## SUV39H2 Histone-lysine N-methyltransferase SUV39H2 in Homo sapiens

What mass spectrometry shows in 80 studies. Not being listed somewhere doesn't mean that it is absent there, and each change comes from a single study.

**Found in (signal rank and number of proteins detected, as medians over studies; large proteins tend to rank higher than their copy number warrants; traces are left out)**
- OPM-2 cells  #3600 of 8100 (1 study)
- neural progenitor cells  #3400 of 6700 (2 studies, 2900 to 3800)
- Huh7 cells (Homo sapiens with Severe acute respiratory syndrome coronavirus 2)  #3800 of 7600 (1 study)
- 293T cells (Homo sapiens with Severe acute respiratory syndrome coronavirus 2)  #3900 of 7600 (1 study)
- CD4+ T cells  #3900 of 7700 (1 study)
- 293T cells  #3900 of 7600 (1 study)
- OV231 cells  #3800 of 7200 (1 study)
- LP-1 cells  #4200 of 8100 (1 study)
- HCT116 cells  #4500 of 9000 (1 study)
- HEK293 cells  #4400 of 8900 (3 studies, 4400 to 6000)
- neurons  #3600 of 5800 (1 study)
- D283 Med cells  #4700 of 9600 (1 study)
- A375 cells  #4600 of 9000 (1 study)
- double-positive cells  #3700 of 5800 (1 study)
- HEK293T cells  #4400 of 7700 (6 studies, 1900 to 5700)
- Huh7 cells  #4400 of 7600 (3 studies, 3800 to 6600)
- Huh7 cells (Homo sapiens with MERS coronavirus)  #4200 of 6900 (1 study)
- embryoid bodies  #4300 of 7200 (1 study)
- proximal tubular epithelial cells  #4100 of 6400 (1 study)
- induced pluripotent stem cells  #4500 of 7700 (6 studies, 4000 to 6300)
- NCI-H660 cells  #5000 of 9500 (1 study)
- fibroblasts  #4600 of 7600 (1 study)
- Flp-In T-REx 293 cells  #5000 of 8300 (1 study)
- RC-K8 cells  #4800 of 7800 (1 study)
- LNCaP AI cells  #4600 of 6700 (1 study)
- LM2 cells  #4900 of 7400 (1 study)
- K562 cells  #5200 of 8200 (2 studies, 5100 to 5300)
- U2OS cells  #5500 of 9000 (2 studies, 4300 to 6700)
- SEM cells  #5200 of 8100 (1 study)
- MDA-MB-231 cells  #5300 of 8300 (4 studies, 3000 to 6500)
- SW480 cells  #5500 of 8500 (1 study)
- T-REx-293 cells  #5600 of 8900 (1 study)
- Flp-In 293 cells  #5200 of 7700 (1 study)
- NALM-6 cells  #5400 of 8100 (1 study)
- iPSC-derived cardiomyocytes  #6700 of 11000 (1 study)
- A549 cells (Homo sapiens with Influenza A virus)  #5900 of 8600 (1 study)
- prostate cancer cells  #6400 of 9600 (1 study)
- MDA-MB-468 cells  #6800 of 11000 (1 study)

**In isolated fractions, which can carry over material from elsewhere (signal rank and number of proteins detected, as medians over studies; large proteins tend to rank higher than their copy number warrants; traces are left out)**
- HEK293F cells, nucleus  #700 of 5100 (1 study)
- RPE1 cells, chromatin  #820 of 4600 (1 study)

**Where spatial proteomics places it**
- nucleus, including nucleolus  HCC827 cells, MCF7 cells, NCI-H322 cells, U251 cells
- nucleus  NCI-H2009 cells, NCI-H727 cells, HEK293 cells, iNeurons

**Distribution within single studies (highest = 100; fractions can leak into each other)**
- thyroid cancer cells 100, endometrium cancer cell lines 60, liver cancer cell lines 59, haematopoietic and lymphoid cancer cell lines 55, down to kidney cancer cell lines 37
- HCC1187 cells 100, HCC70 cells 62, BT-549 cells 58, HCC1954 cells 52, down to MCF7 cells 43
- fractions of neural stem cells: nucleus 100, cytosol 11

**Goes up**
- EBV infection (2 days) vs uninfected — primary B cells isolated from human peripheral blood and cultured — 1.8x (n=3)
- EBV infection (4 days) vs uninfected — primary B cells isolated from human peripheral blood and cultured — 4.1x (n=3)
- EBV infection (7 days) vs uninfected — primary B cells isolated from human peripheral blood and cultured — 4.1x (n=3)
- EBV infection (14 days) vs uninfected — primary B cells isolated from human peripheral blood and cultured — 3.6x (n=3)
- EBV infection (28 days) vs uninfected — primary B cells isolated from human peripheral blood and cultured — 4.1x (n=3)
- NUP58 hypomorphic mutant clones vs empty vector control, both early passage — human HAP1 cells — 1.4x (n=3)
- hypoxia (1% O2, 1 week) vs normoxia (21% O2) — human HEK293 wild-type cells — 1.6x (n=3)
- narciclasine (24 h) vs DMSO — human HMC3 microglial cells — 1.9x (n=3)
- iPSC 201B7 vs parental dermal fibroblasts — human induced pluripotent stem cells 201B7 vs human dermal fibroblasts HDF1388 in culture — quantified only in iPSC (n=3)
- day 3 of neuronal differentiation vs undifferentiated iPSCs — human KOLF2.1J iPSCs differentiated into neurons in culture — 1.8x (n=5)
- day 7 of neuronal differentiation vs undifferentiated iPSCs — human KOLF2.1J iPSCs differentiated into neurons in culture — 1.9x (n=5)
- day 7 of differentiation vs day 0 iPSCs — human Ff-I01 iPSCs differentiated into hepatocyte-like cells in 2D culture — 1.8x (n=3)
- day 9 of differentiation vs day 0 iPSCs — human Ff-I01 iPSCs differentiated into hepatocyte-like cells in 2D culture — 2.2x (n=3)
- day 11 of differentiation vs day 0 iPSCs — human Ff-I01 iPSCs differentiated into hepatocyte-like cells in 2D culture — 1.6x (n=3)
- day 17 of differentiation vs day 0 iPSCs — human Ff-I01 iPSCs differentiated into hepatocyte-like cells in 2D culture — 2.5x (n=2)
- day 21 of differentiation vs day 0 iPSCs — human Ff-I01 iPSCs differentiated into hepatocyte-like cells in 2D culture — 1.7x (n=3)
- large cell neuroendocrine carcinoma vs adenocarcinoma — early-stage non-small cell lung cancer tumours — 1.3x (n=10)
- PRLX-93936 (500 nM, 10 h) vs DMSO — human PANC-1 pancreatic cancer cells — 1.6x (n=3)
- 5 uM brequinar (7 days) vs DMSO — human PaTu-8902 pancreatic cancer cells — 1.4x (n=3)
- 5 uM brequinar (24 h) vs DMSO — human PaTu-8988T pancreatic cancer cells — 1.3x (n=3)
- DON vs untreated — human U937 promonocytic cells — 1.8x (n=3)
- DON plus prostratin vs untreated — human U937 promonocytic cells — 1.7x (n=3)

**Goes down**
- day 70 vs day 0 of differentiation — human cerebral organoids derived from stem cells — 1.7x (n=4)
- day 120 vs day 0 of differentiation — human cerebral organoids derived from stem cells — 1.8x (n=4)
- 5 µM FRB44 vs untreated — patient-derived GNS166 glioma stem cells cultured as adherent neural stem cell cultures — 2.1x (n=4)
- chronic heat stress 39 °C for 4 days vs 37 °C, Hsp90α knockout — human HEK293T cells — 1.6x (n=3)
- elesclomol with CuCl2 vs vehicle (DMSO) — human HT-1080 fibrosarcoma cells — 1.5x (n=3)
- replicative senescent vs proliferative — NP-40-insoluble fraction of human IMR90 lung fibroblasts — 2x (n=4)
- replicative senescent vs proliferative, both ATP-supplemented — NP-40-insoluble fraction of human IMR90 lung fibroblasts — 2.2x (n=4)
- serum starvation (0.01% FBS, 1 day) vs complete medium — proliferative early-passage human IMR90 lung fibroblasts — 1.9x (n=3)
- day 7 of neuronal induction vs undifferentiated iPSCs — human iPSC-derived cells carrying doxycycline-inducible NGN2, cultured feeder-free — 1.9x (n=3)
- day 60 vs day 5 of maturation, cTnC D65A mutant — human iPSC-derived cardiomyocytes — quantified only in D65A day 5 (n=3)
- iPSC-derived endothelial cells (day 21) vs undifferentiated iPSCs — human iPSC-derived endothelial cells vs human induced pluripotent stem cells — quantified only in iPSC (n=3)
- day 17 of differentiation vs day 0 — human induced pluripotent stem cells differentiated into keratinocytes in culture — 1.7x (n=5)
- day 21 of neuronal differentiation vs undifferentiated iPSCs — human KOLF2.1J iPSCs differentiated into neurons in culture — 2.7x (n=5)
- palbociclib (7 days) vs DMSO, in serum-containing medium — human MDA-MB-231 breast cancer cells — 1.7x (n=2)
- palbociclib (7 days) vs DMSO, serum-free medium for the last 24 h — human MDA-MB-231 breast cancer cells — 1.6x (n=3)
- RMC-7977 (168 h) vs DMSO — human PANC-1 pancreatic cancer cells — 2.2x (n=3)
- day 18 vs day 0 of neuronal induction, 2D culture — human ReNcell neural stem cells differentiated into neurons — 2x (n=2)

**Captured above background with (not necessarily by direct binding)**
- SpCas9-Flag pull-down vs negative control pull-down — anti-FLAG pull-downs from human DU145 cells — quantified only in SpCas9-Flag (n=3)

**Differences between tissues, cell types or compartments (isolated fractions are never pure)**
- nuclear fraction vs cytoplasmic fraction — Homo sapiens HEK293F cells — quantified only in nucleus input (n=4)
- HUVECs vs iPSCs — Homo sapiens — quantified only in iPSC (n=3)
- nucleus vs cytosol — human neural stem cells — 7.4x higher (n=4)

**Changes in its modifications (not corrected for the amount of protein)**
- S381 phosphorylation (Q9H5I1): orthochromatic stage vs polychromatophilic stage — FACS-sorted erythroid cells from in vitro differentiation of human CD34+ hematopoietic stem and progenitor cells — 1.7x lower (n=4)
- S381 phosphorylation (Q9H5I1): cisplatin for 24 h vs untreated, V5-CT45 cells — human OVCAR5 ovarian cancer cells — 2.1x higher (n=4)
- S381 and/or S384 phosphorylation (Q9H5I1): CT45 siRNA vs control siRNA, untreated — human 59M ovarian cancer cells — 1.6x higher (n=4)
- S381 and/or S384 phosphorylation (Q9H5I1): USP7 inhibitor (2 h) vs untreated — human retinal pigment epithelial cells — 1.6x lower (n=3)
- S381 and/or S384 phosphorylation (Q9H5I1): USP7 inhibitor (4 h) vs untreated — human retinal pigment epithelial cells — 1.6x lower (n=2)
- S381 and/or S384 phosphorylation (Q9H5I1): okadaic acid vs untreated — human retinal pigment epithelial cells — 1.5x lower (n=3)
- S381 and/or S384 phosphorylation (Q9H5I1): LB-100 (4 µM, 12 h) vs untreated — human SW-480 colorectal adenocarcinoma cells — 1.6x lower (n=4)
- S384 phosphorylation (Q9H5I1): orthochromatic stage vs polychromatophilic stage — FACS-sorted erythroid cells from in vitro differentiation of human CD34+ hematopoietic stem and progenitor cells — 1.7x lower (n=4)
- S384 phosphorylation (Q9H5I1): cisplatin for 24 h vs untreated, V5-CT45 cells — human OVCAR5 ovarian cancer cells — 2x higher (n=4)
- S388 phosphorylation (Q9H5I1): MRTX1257 (24 h) vs DMSO — human NCI-H358 lung cancer cells — 2.1x lower (n=4)
- S388 phosphorylation (Q9H5I1): activation for 15 min vs unstimulated — human Jurkat T cells — 1.7x higher (n=3)
- S388 phosphorylation (Q9H5I1): activation for 6 h vs unstimulated — human Jurkat T cells — 1.7x higher (n=3)
- S388 phosphorylation (Q9H5I1): USP7 inhibitor (2 h) vs untreated — human retinal pigment epithelial cells — 1.4x lower (n=3)
- S388 phosphorylation (Q9H5I1): USP7 inhibitor (4 h) vs untreated — human retinal pigment epithelial cells — 1.3x lower (n=2)
- S388 phosphorylation (Q9H5I1): okadaic acid vs untreated — human retinal pigment epithelial cells — 1.7x lower (n=3)